**YTH domain family, member 2 (YTHDF2) in Equus caballus**

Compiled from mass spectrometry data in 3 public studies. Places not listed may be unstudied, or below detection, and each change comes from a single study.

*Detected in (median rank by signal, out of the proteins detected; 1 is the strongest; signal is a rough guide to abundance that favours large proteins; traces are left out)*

left ventricle [no. 2400 of 4500 (1 study)]
myofibroblasts [no. 2100 of 3200 (1 study)]
right ventricle [no. 2500 of 4600 (1 study)]
right atrium [no. 2600 of 4800 (1 study)]
left atrium [no. 2600 of 4500 (1 study)]
superficial digital flexor tendon [no. 3100 of 4600 (1 study)]